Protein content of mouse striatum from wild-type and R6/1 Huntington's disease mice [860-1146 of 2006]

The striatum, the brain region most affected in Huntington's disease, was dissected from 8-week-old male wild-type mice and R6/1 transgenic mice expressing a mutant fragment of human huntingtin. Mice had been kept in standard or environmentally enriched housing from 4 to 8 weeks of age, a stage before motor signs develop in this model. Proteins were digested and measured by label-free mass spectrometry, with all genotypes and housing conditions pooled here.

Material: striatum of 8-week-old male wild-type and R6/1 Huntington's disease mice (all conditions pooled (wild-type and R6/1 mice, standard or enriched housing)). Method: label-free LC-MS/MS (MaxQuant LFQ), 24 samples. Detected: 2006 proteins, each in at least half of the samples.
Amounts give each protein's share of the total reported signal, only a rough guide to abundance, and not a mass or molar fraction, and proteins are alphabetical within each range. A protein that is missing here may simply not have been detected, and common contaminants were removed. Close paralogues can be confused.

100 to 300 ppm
{"Symbol": "Ap2s1", "Protein": "AP-2 complex subunit sigma"}
{"Symbol": "Chchd3", "Protein": "MICOS complex subunit Mic19"}
{"Symbol": "Coro2b", "Protein": "Coronin-2B"}
{"Symbol": "Gars1", "Protein": "Glycine--tRNA ligase"}
{"Symbol": "Rogdi", "Protein": "Protein rogdi homolog"}
{"Symbol": "Vat1", "Protein": "Synaptic vesicle membrane protein VAT-1 homolog"}

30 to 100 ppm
{"Gene": "2010300C02Rik", "Description": "RIKEN cDNA 2010300C02 gene"}
{"Gene": "Abi1", "Description": "Abl interactor 1"}
{"Gene": "Abi2", "Description": "Abl interactor 2"}
{"Gene": "Ablim2", "Description": "Actin-binding LIM protein 2"}
{"Gene": "Acad9", "Description": "Complex I assembly factor ACAD9, mitochondrial"}
{"Gene": "Acadm", "Description": "Medium-chain specific acyl-CoA dehydrogenase, mitochondrial"}
{"Gene": "Aco1", "Description": "Cytoplasmic aconitate hydratase"}
{"Gene": "Actr3b", "Description": "Actin-related protein 3B"}
{"Gene": "Acyp1", "Description": "Acylphosphatase-1"}
{"Gene": "Adam22", "Description": "Disintegrin and metalloproteinase domain-containing protein 22"}
{"Gene": "Adss2", "Description": "Adenylosuccinate synthetase isozyme 2"}
{"Gene": "Afg3l2", "Description": "Mitochondrial inner membrane m-AAA protease component AFG3L2"}
{"Gene": "Agap2", "Description": "Arf-GAP with GTPase, ANK repeat and PH domain-containing protein 2"}
{"Gene": "Ak3", "Description": "GTP:AMP phosphotransferase AK3, mitochondrial"}
{"Gene": "Akr7a2", "Description": "Aflatoxin B1 aldehyde reductase member 2"}
{"Gene": "Aldh1b1", "Description": "Aldehyde dehydrogenase X, mitochondrial"}
{"Gene": "Ap3m2", "Description": "AP-3 complex subunit mu-2"}
{"Gene": "Apoa1", "Description": "Apolipoprotein A-I"}
{"Gene": "Appl1", "Description": "DCC-interacting protein 13-alpha"}
{"Gene": "Arpc5", "Description": "Actin-related protein 2/3 complex subunit 5"}
{"Gene": "Arrb1", "Description": "Beta-arrestin-1"}
{"Gene": "Aspa", "Description": "Aspartoacylase"}
{"Gene": "Ass1", "Description": "Argininosuccinate synthase"}
{"Gene": "Atad1", "Description": "Outer mitochondrial transmembrane helix translocase"}
{"Gene": "Atcay", "Description": "Caytaxin"}
{"Gene": "Atox1", "Description": "Copper transport protein ATOX1"}
{"Gene": "Atp1b3", "Description": "Sodium/potassium-transporting ATPase subunit beta-3"}
{"Gene": "Bcl2l13", "Description": "Bcl-2-like protein 13"}
{"Gene": "Bcr", "Description": "Breakpoint cluster region protein"}
{"Gene": "Blvra", "Description": "Biliverdin reductase A"}
{"Gene": "C2cd2l", "Description": "Phospholipid transfer protein C2CD2L"}
{"Gene": "Cacna2d3", "Description": "Voltage-dependent calcium channel subunit alpha-2/delta-3"}
{"Gene": "Camk2d", "Description": "Calcium/calmodulin-dependent protein kinase type II subunit delta"}
{"Gene": "Capn2", "Description": "Calpain-2 catalytic subunit"}
{"Gene": "Capza1", "Description": "F-actin-capping protein subunit alpha-1"}
{"Gene": "Cask", "Description": "Peripheral plasma membrane protein CASK"}
{"Gene": "Caskin1", "Description": "Caskin-1"}
{"Gene": "Cbx3", "Description": "Chromobox protein homolog 3"}
{"Gene": "Cdc37", "Description": "Hsp90 co-chaperone Cdc37"}
{"Gene": "Cdh13", "Description": "Cadherin-13"}
{"Gene": "Cds2", "Description": "Phosphatidate cytidylyltransferase 2"}
{"Gene": "Ckap5", "Description": "Cytoskeleton-associated protein 5"}
{"Gene": "Clic4", "Description": "Chloride intracellular channel protein 4"}
{"Gene": "Clu", "Description": "Clusterin"}
{"Gene": "Cntnap2", "Description": "Contactin-associated protein-like 2"}
{"Gene": "Cops2", "Description": "COP9 signalosome complex subunit 2"}
{"Gene": "Cops3", "Description": "COP9 signalosome complex subunit 3"}
{"Gene": "Cops6", "Description": "COP9 signalosome complex subunit 6"}
{"Gene": "Cops7a", "Description": "COP9 signalosome complex subunit 7a"}
{"Gene": "Coro7", "Description": "Coronin-7"}
{"Gene": "Cplx1", "Description": "Complexin-1"}
{"Gene": "Cpne6", "Description": "Copine-6"}
{"Gene": "Csde1", "Description": "Cold shock domain-containing protein E1"}
{"Gene": "Cul3", "Description": "Cullin-3"}
{"Gene": "Cyb5a", "Description": "Cytochrome b5"}
{"Gene": "Cyld", "Description": "Ubiquitin carboxyl-terminal hydrolase CYLD"}
{"Gene": "Dbnl", "Description": "Drebrin-like protein"}
{"Gene": "Ddost", "Description": "Dolichyl-diphosphooligosaccharide--protein glycosyltransferase 48 kDa subunit"}
{"Gene": "Ddx6", "Description": "Probable ATP-dependent RNA helicase DDX6"}
{"Gene": "Dgki", "Description": "Diacylglycerol kinase iota"}
{"Gene": "Dlgap3", "Description": "Disks large-associated protein 3"}
{"Gene": "Dnajc5", "Description": "DnaJ homolog subfamily C member 5"}
{"Gene": "Dnpep", "Description": "Aspartyl aminopeptidase"}
{"Gene": "Dpp10", "Description": "Inactive dipeptidyl peptidase 10"}
{"Gene": "Dync1i1", "Description": "Cytoplasmic dynein 1 intermediate chain 1"}
{"Gene": "Dynlrb1", "Description": "Dynein light chain roadblock-type 1"}
{"Gene": "Eef1b", "Description": "Elongation factor 1-beta"}
{"Gene": "Eef1d", "Description": "Elongation factor 1-delta"}
{"Gene": "Eif1/Eif1b", "Description": "Eukaryotic translation initiation factor 1"}
{"Gene": "Eif2s1", "Description": "Eukaryotic translation initiation factor 2 subunit 1"}
{"Gene": "Eif2s3x/Eif2s3y", "Description": "Eukaryotic translation initiation factor 2 subunit 3, X-linked"}
{"Gene": "ELAVL1", "Description": "ELAV-like protein 1"}
{"Gene": "Eloc", "Description": "Elongin-C"}
{"Gene": "Endod1", "Description": "Endonuclease domain-containing 1 protein"}
{"Gene": "Epdr1", "Description": "Mammalian ependymin-related protein 1"}
{"Gene": "Epha4", "Description": "Ephrin type-A receptor 4"}
{"Gene": "Erc2", "Description": "ERC protein 2"}
{"Gene": "Erp29", "Description": "Endoplasmic reticulum resident protein 29"}
{"Gene": "Etfdh", "Description": "Electron transfer flavoprotein-ubiquinone oxidoreductase, mitochondrial"}
{"Gene": "Exog", "Description": "Nuclease EXOG, mitochondrial"}
{"Gene": "Fahd2a", "Description": "Oxaloacetate tautomerase Fahd2a, mitochondrial"}
{"Gene": "Farsa", "Description": "Phenylalanine--tRNA ligase alpha subunit"}
{"Gene": "Fbxo2", "Description": "F-box only protein 2"}
{"Gene": "Fdps", "Description": "Farnesyl pyrophosphate synthase"}
{"Gene": "Flot2", "Description": "Flotillin-2"}
{"Gene": "G6pdx", "Description": "Glucose-6-phosphate 1-dehydrogenase X"}
{"Gene": "Get3", "Description": "ATPase GET3"}
{"Gene": "Gnas", "Description": "Guanine nucleotide-binding protein G(s) subunit alpha isoforms short"}
{"Gene": "Gng12", "Description": "Guanine nucleotide-binding protein G(I)/G(S)/G(O) subunit gamma-12"}
{"Gene": "Gpx1", "Description": "Glutathione peroxidase 1"}
{"Gene": "Gpx4", "Description": "Phospholipid hydroperoxide glutathione peroxidase GPX4"}
{"Gene": "Grin1", "Description": "Glutamate receptor ionotropic, NMDA 1"}
{"Gene": "Grin2b", "Description": "Glutamate receptor ionotropic, NMDA 2B"}
{"Gene": "Grm2", "Description": "Metabotropic glutamate receptor 2"}
{"Gene": "Grm5", "Description": "Metabotropic glutamate receptor 5"}
{"Gene": "Gsk3a", "Description": "Glycogen synthase kinase-3 alpha"}
{"Gene": "Gsk3b", "Description": "Glycogen synthase kinase-3 beta"}
{"Gene": "Gspt1", "Description": "Eukaryotic peptide chain release factor GTP-binding subunit ERF3A"}
{"Gene": "Gsta4", "Description": "Glutathione S-transferase A4"}
{"Gene": "Gucy1b1", "Description": "Guanylate cyclase soluble subunit beta-1"}
{"Gene": "H1-2", "Description": "Histone H1.2"}
{"Gene": "H1-5", "Description": "Histone H1.5"}
{"Gene": "Hadh", "Description": "Hydroxyacyl-coenzyme A dehydrogenase, mitochondrial"}
{"Gene": "Hdgf", "Description": "Hepatoma-derived growth factor"}
{"Gene": "Hebp1", "Description": "Heme-binding protein 1"}
{"Gene": "Hibadh", "Description": "3-hydroxyisobutyrate dehydrogenase, mitochondrial"}
{"Gene": "Hnrnpul2", "Description": "Heterogeneous nuclear ribonucleoprotein U-like protein 2"}
{"Gene": "Hsd17b4", "Description": "Peroxisomal multifunctional enzyme type 2"}
{"Gene": "Hsdl1", "Description": "Inactive hydroxysteroid dehydrogenase-like protein 1"}
{"Gene": "Inf2", "Description": "Inverted formin-2"}
{"Gene": "Inpp1", "Description": "Inositol polyphosphate 1-phosphatase"}
{"Gene": "Inpp4a", "Description": "Inositol polyphosphate-4-phosphatase type I A"}
{"Gene": "Itpka", "Description": "Inositol-trisphosphate 3-kinase A"}
{"Gene": "Ivd", "Description": "Isovaleryl-CoA dehydrogenase, mitochondrial"}
{"Gene": "Jup", "Description": "Junction plakoglobin"}
{"Gene": "Kbtbd11", "Description": "Kelch repeat and BTB domain-containing protein 11"}
{"Gene": "Kcnab2", "Description": "Voltage-gated potassium channel subunit beta-2"}
{"Gene": "Kcnd2", "Description": "A-type voltage-gated potassium channel KCND2"}
{"Gene": "Kgd4", "Description": "Alpha-ketoglutarate dehydrogenase component 4"}
{"Gene": "Khsrp", "Description": "Far upstream element-binding protein 2"}
{"Gene": "Kiaa0513", "Description": "Uncharacterized protein KIAA0513"}
{"Gene": "Kif2a", "Description": "Kinesin-like protein KIF2A"}
{"Gene": "Klc1", "Description": "Kinesin light chain 1"}
{"Gene": "Lasp1", "Description": "LIM and SH3 domain protein 1"}
{"Gene": "Lgalsl", "Description": "Galectin-related protein"}
{"Gene": "Lingo1", "Description": "Leucine-rich repeat and immunoglobulin-like domain-containing nogo receptor-interacting protein 1"}
{"Gene": "Lmna", "Description": "Prelamin-A/C"}
{"Gene": "Lmnb2", "Description": "Lamin-B2"}
{"Gene": "Lrrc7", "Description": "Leucine-rich repeat-containing protein 7"}
{"Gene": "Lxn", "Description": "Latexin"}
{"Gene": "Madd", "Description": "MAP kinase-activating death domain protein"}
{"Gene": "Map2k4", "Description": "Dual specificity mitogen-activated protein kinase kinase 4"}
{"Gene": "Map4", "Description": "Microtubule-associated protein"}
{"Gene": "Mat2a", "Description": "S-adenosylmethionine synthase isoform type-2"}
{"Gene": "Me1", "Description": "NADP-dependent malic enzyme"}
{"Gene": "Mecp2", "Description": "Methyl-CpG-binding protein 2"}
{"Gene": "Mink1", "Description": "Misshapen-like kinase 1"}
{"Gene": "Mpc2", "Description": "Mitochondrial pyruvate carrier 2"}
{"Gene": "Mtx2", "Description": "Metaxin-2"}
{"Gene": "Myh9", "Description": "Myosin-9"}
{"Gene": "Myl12b", "Description": "Myosin regulatory light chain 12B"}
{"Gene": "Myo18a", "Description": "Unconventional myosin-XVIIIa"}
{"Gene": "Nap1l1", "Description": "Nucleosome assembly protein 1-like 1"}
{"Gene": "Nars1", "Description": "Asparagine--tRNA ligase, cytoplasmic"}
{"Gene": "Naxd", "Description": "ATP-dependent (S)-NAD(P)H-hydrate dehydratase"}
{"Gene": "Nbea", "Description": "Neurobeachin"}
{"Gene": "Ndrg1", "Description": "Protein NDRG1"}
{"Gene": "Ndufb1", "Description": "NADH dehydrogenase [ubiquinone] 1 beta subcomplex subunit 1"}
{"Gene": "Ndufb2", "Description": "NADH dehydrogenase [ubiquinone] 1 beta subcomplex subunit 2, mitochondrial"}
{"Gene": "Ndufb7", "Description": "NADH dehydrogenase [ubiquinone] 1 beta subcomplex subunit 7"}
{"Gene": "Ndufb9", "Description": "NADH dehydrogenase [ubiquinone] 1 beta subcomplex subunit 9"}
{"Gene": "Ndufv3", "Description": "NADH dehydrogenase [ubiquinone] flavoprotein 3, mitochondrial"}
{"Gene": "Necab2", "Description": "N-terminal EF-hand calcium-binding protein 2"}
{"Gene": "Nisch", "Description": "Nischarin"}
{"Gene": "Nlgn3", "Description": "Neuroligin-3"}
{"Gene": "Nnt", "Description": "NAD(P) transhydrogenase, mitochondrial"}
{"Gene": "Nrxn1", "Description": "Neurexin-1"}
{"Gene": "Ola1", "Description": "Obg-like ATPase 1"}
{"Gene": "Osbpl1a", "Description": "Oxysterol-binding protein-related protein 1"}
{"Gene": "Pacs1", "Description": "Phosphofurin acidic cluster sorting protein 1"}
{"Gene": "Paics", "Description": "Bifunctional phosphoribosylaminoimidazole carboxylase/phosphoribosylaminoimidazole succinocarboxamide synthetase"}
{"Gene": "Pccb", "Description": "Propionyl-CoA carboxylase beta chain, mitochondrial"}
{"Gene": "Pcdh1", "Description": "Protocadherin 1"}
{"Gene": "Pcyox1", "Description": "Prenylcysteine oxidase 1"}
{"Gene": "Pcyt2", "Description": "Ethanolamine-phosphate cytidylyltransferase"}
{"Gene": "Pgp", "Description": "Glycerol-3-phosphate phosphatase"}
{"Gene": "Phpt1", "Description": "14 kDa phosphohistidine phosphatase"}
{"Gene": "Pip4k2a", "Description": "Phosphatidylinositol 5-phosphate 4-kinase type-2 alpha"}
{"Gene": "Pld3", "Description": "5'-3' exonuclease PLD3"}
{"Gene": "Pls3", "Description": "Plastin-3"}
{"Gene": "Plxna4", "Description": "Plexin-A4"}
{"Gene": "Por", "Description": "NADPH--cytochrome P450 reductase"}
{"Gene": "Ppa2", "Description": "Inorganic pyrophosphatase 2, mitochondrial"}
{"Gene": "Ppib", "Description": "Peptidyl-prolyl cis-trans isomerase B"}
{"Gene": "Ppm1e", "Description": "Protein phosphatase 1E"}
{"Gene": "Ppme1", "Description": "Protein phosphatase methylesterase 1"}
{"Gene": "Ppp1r2", "Description": "Protein phosphatase inhibitor 2"}
{"Gene": "Ppp1r9b", "Description": "Neurabin-2"}
{"Gene": "Ppp2r5d", "Description": "Serine/threonine-protein phosphatase 2A 56 kDa regulatory subunit"}
{"Gene": "Ppp2r5e", "Description": "Serine/threonine-protein phosphatase 2A 56 kDa regulatory subunit epsilon isoform"}
{"Gene": "Prkar1a", "Description": "cAMP-dependent protein kinase type I-alpha regulatory subunit"}
{"Gene": "Prpsap2", "Description": "Phosphoribosyl pyrophosphate synthase-associated protein 2"}
{"Gene": "Psmb2", "Description": "Proteasome subunit beta type-2"}
{"Gene": "Psmc1", "Description": "26S proteasome regulatory subunit 4"}
{"Gene": "Psmc3", "Description": "26S proteasome regulatory subunit 6A"}
{"Gene": "Psmc5", "Description": "26S proteasome regulatory subunit 8"}
{"Gene": "Psmc6", "Description": "26S proteasome regulatory subunit 10B"}
{"Gene": "Psmd1", "Description": "26S proteasome non-ATPase regulatory subunit 1"}
{"Gene": "Psmd11", "Description": "26S proteasome non-ATPase regulatory subunit 11"}
{"Gene": "Psmd12", "Description": "26S proteasome non-ATPase regulatory subunit 12"}
{"Gene": "Psmd7", "Description": "26S proteasome non-ATPase regulatory subunit 7"}
{"Gene": "Ptbp2", "Description": "Polypyrimidine tract-binding protein 2"}
{"Gene": "Ptpn11", "Description": "Tyrosine-protein phosphatase non-receptor type 11"}
{"Gene": "Ptprd", "Description": "Receptor-type tyrosine-protein phosphatase delta"}
{"Gene": "Purb", "Description": "Transcriptional regulator protein Pur-beta"}
{"Gene": "Rab18", "Description": "Ras-related protein Rab-18"}
{"Gene": "Rab1b", "Description": "Ras-related protein Rab-1B"}
{"Gene": "Rab21", "Description": "Ras-related protein Rab-21"}
{"Gene": "Rab35", "Description": "Ras-related protein Rab-35"}
{"Gene": "Rabggta", "Description": "Geranylgeranyl transferase type-2 subunit alpha"}
{"Gene": "Ranbp1", "Description": "Ran-specific GTPase-activating protein"}
{"Gene": "Rasal1", "Description": "RasGAP-activating-like protein 1"}
{"Gene": "Rasgrp2", "Description": "RAS guanyl-releasing protein 2"}
{"Gene": "Rcn2", "Description": "Reticulocalbin-2"}
{"Gene": "Reep5", "Description": "Receptor expression-enhancing protein"}
{"Gene": "Rhog", "Description": "Rho-related GTP-binding protein RhoG"}
{"Gene": "Rhot1", "Description": "Mitochondrial Rho GTPase 1"}
{"Gene": "Rpl10a", "Description": "Large ribosomal subunit protein uL1"}
{"Gene": "Rpl13", "Description": "Large ribosomal subunit protein eL13"}
{"Gene": "Rpl15", "Description": "Large ribosomal subunit protein eL15"}
{"Gene": "Rpl27a", "Description": "Large ribosomal subunit protein uL15"}
{"Gene": "Rpl3", "Description": "Large ribosomal subunit protein uL3"}
{"Gene": "Rpl30", "Description": "Large ribosomal subunit protein eL30"}
{"Gene": "Rpl31", "Description": "Large ribosomal subunit protein eL31"}
{"Gene": "Rpl38", "Description": "Large ribosomal subunit protein eL38"}
{"Gene": "Rpl5", "Description": "Large ribosomal subunit protein uL18"}
{"Gene": "Rpl7", "Description": "Large ribosomal subunit protein uL30"}
{"Gene": "Rpl9", "Description": "Large ribosomal subunit protein uL6"}
{"Gene": "Rps12", "Description": "Small ribosomal subunit protein eS12"}
{"Gene": "Rps13", "Description": "Small ribosomal subunit protein uS15"}
{"Gene": "Rps18", "Description": "Small ribosomal subunit protein uS13"}
{"Gene": "Rps19", "Description": "Small ribosomal subunit protein eS19"}
{"Gene": "Rps23", "Description": "Small ribosomal subunit protein uS12"}
{"Gene": "RPS28C", "Description": "Small ribosomal subunit protein eS28x"}
{"Gene": "Rps5", "Description": "Small ribosomal subunit protein uS7"}
{"Gene": "Rps6", "Description": "Small ribosomal subunit protein eS6"}
{"Gene": "Rps9", "Description": "Small ribosomal subunit protein uS4"}
{"Gene": "Sacm1l", "Description": "Phosphatidylinositol-3-phosphatase SAC1"}
{"Gene": "Scamp1", "Description": "Secretory carrier-associated membrane protein 1"}
{"Gene": "Sccpdh", "Description": "Saccharopine dehydrogenase-like oxidoreductase"}
{"Gene": "Scn2a", "Description": "Sodium channel protein type 2 subunit alpha"}
{"Gene": "Septin4", "Description": "Septin-4"}
{"Gene": "Serpina1c/Serpina1a/Serpina1d/…", "Description": "Alpha-1-antitrypsin 1-3"}
{"Gene": "Serpina3k/Serpina3m", "Description": "Serine protease inhibitor A3K"}
{"Gene": "Serpinb1a", "Description": "Leukocyte elastase inhibitor A"}
{"Gene": "Set", "Description": "Protein SET"}
{"Gene": "Sgip1", "Description": "SH3-containing GRB2-like protein 3-interacting protein 1"}
{"Gene": "Sgta", "Description": "Small glutamine-rich tetratricopeptide repeat-containing protein alpha"}
{"Gene": "Slc12a2", "Description": "Solute carrier family 12 member 2"}
{"Gene": "Slc2a3", "Description": "Solute carrier family 2, facilitated glucose transporter member 3"}
{"Gene": "Slc32a1", "Description": "Vesicular inhibitory amino acid transporter"}
{"Gene": "Slc44a1", "Description": "Choline transporter-like protein 1"}
{"Gene": "Slc6a1", "Description": "Sodium- and chloride-dependent GABA transporter 1"}
{"Gene": "Smap1", "Description": "Stromal membrane-associated protein 1"}
{"Gene": "Smpd3", "Description": "Sphingomyelin phosphodiesterase 3"}
{"Gene": "Snap47", "Description": "Synaptosomal-associated protein 47"}
{"Gene": "Snd1", "Description": "Staphylococcal nuclease domain-containing protein 1"}
{"Gene": "Snrpd3", "Description": "Small nuclear ribonucleoprotein Sm D3"}
{"Gene": "Srm", "Description": "Spermidine synthase"}
{"Gene": "Srsf7", "Description": "Serine/arginine-rich splicing factor 7"}
{"Gene": "Sugt1", "Description": "Protein SGT1 homolog"}
{"Gene": "Tfg", "Description": "TFG protein"}
{"Gene": "Thnsl1", "Description": "Threonine synthase-like 1"}
{"Gene": "Tmem65", "Description": "Transmembrane protein 65"}
{"Gene": "Tom1l2", "Description": "TOM1-like protein 2"}
{"Gene": "Tpd52", "Description": "Tumor protein D52"}
{"Gene": "Tpd52l2", "Description": "Tumor protein D54"}
{"Gene": "Tprg1l", "Description": "Tumor protein p63-regulated gene 1-like protein"}
{"Gene": "Tpt1", "Description": "Translationally-controlled tumor protein"}
{"Gene": "Trim28", "Description": "Transcription intermediary factor 1-beta"}
{"Gene": "Trio", "Description": "Triple functional domain protein"}
{"Gene": "Twf1", "Description": "Twinfilin-1"}
{"Gene": "Txndc17", "Description": "Thioredoxin domain-containing protein 17"}
{"Gene": "Txnrd1", "Description": "Thioredoxin reductase 1, cytoplasmic"}
{"Gene": "Ube2d2/Ube2d3/Ube2d1", "Description": "Ubiquitin-conjugating enzyme E2 D2"}
{"Gene": "Ube2k", "Description": "Ubiquitin-conjugating enzyme E2 K"}
{"Gene": "Ube2m", "Description": "NEDD8-conjugating enzyme Ubc12"}
{"Gene": "Ube2o", "Description": "(E3-independent) E2 ubiquitin-conjugating enzyme UBE2O"}
{"Gene": "Ube2v1", "Description": "Ubiquitin-conjugating enzyme E2 variant 1"}
{"Gene": "Ube2v2", "Description": "Ubiquitin-conjugating enzyme E2 variant 2"}
{"Gene": "Ubxn6", "Description": "UBX domain-containing protein 6"}
{"Gene": "Usp14", "Description": "Ubiquitin carboxyl-terminal hydrolase 14"}
{"Gene": "Usp9x", "Description": "Ubiquitin carboxyl-terminal hydrolase 9X"}
{"Gene": "Vars1", "Description": "Valine--tRNA ligase"}
{"Gene": "Vcl", "Description": "Vinculin"}
{"Gene": "Vps26b", "Description": "Vacuolar protein sorting-associated protein 26B"}
{"Gene": "Vps29", "Description": "Vacuolar protein sorting-associated protein 29"}
{"Gene": "Wdr37", "Description": "WD repeat-containing protein 37"}
{"Gene": "Wdr47", "Description": "WD repeat-containing protein 47"}
{"Gene": "Xpo1", "Description": "Exportin-1"}
{"Gene": "Ykt6", "Description": "Synaptobrevin homolog YKT6"}